## Alpha-adducin (ADD1), Macaca mulatta

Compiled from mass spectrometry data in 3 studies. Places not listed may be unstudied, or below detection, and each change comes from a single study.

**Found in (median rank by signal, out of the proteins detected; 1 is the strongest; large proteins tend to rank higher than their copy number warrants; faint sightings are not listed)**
- superior temporal gyrus  rank 250 of 6000 (1 study)
- supramarginal gyrus  rank 260 of 6200 (1 study)
- hippocampus  rank 280 of 5800 (1 study)
- frontal pole  rank 290 of 6000 (1 study)
- hypothalamus  rank 330 of 6100 (1 study)
- dorsolateral prefrontal cortex  rank 240 of 1100 (1 study)
- kidney  rank 650 of 5900 (1 study)
- entorhinal cortex  rank 330 of 1300 (1 study)
- ovary  rank 630 of 4400 (1 study)
- primary visual cortex  rank 410 of 1200 (1 study)
- thymus  rank 970 of 6800 (1 study)
- ileocecum  rank 940 of 5300 (1 study)
- adrenal gland  rank 1100 of 7100 (1 study)
- thyroid gland  rank 940 of 5000 (1 study)
- fallopian tube  rank 1100 of 6400 (1 study)
- pituitary gland  rank 1200 of 7200 (1 study)
- stomach  rank 1100 of 6600 (1 study)
- cecum  rank 1200 of 6500 (1 study)
- lung  rank 1100 of 6200 (1 study)
- facial skin  rank 850 of 3400 (1 study)
- carotid artery  rank 1100 of 4500 (1 study)
- femoral vein  rank 910 of 3300 (1 study)
- aortic arch  rank 1200 of 4800 (1 study)
- spleen  rank 1400 of 6400 (1 study)
- femoral artery  rank 1000 of 3500 (1 study)
- pancreas  rank 1400 of 5300 (1 study)
- uterus  rank 1400 of 4800 (1 study)
- heart  rank 1700 of 3300 (1 study)

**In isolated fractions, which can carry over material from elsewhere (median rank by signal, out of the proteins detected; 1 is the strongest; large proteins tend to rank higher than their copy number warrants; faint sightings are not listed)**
- prefrontal cortex, heat-stable fraction  rank 190 of 1200 (1 study)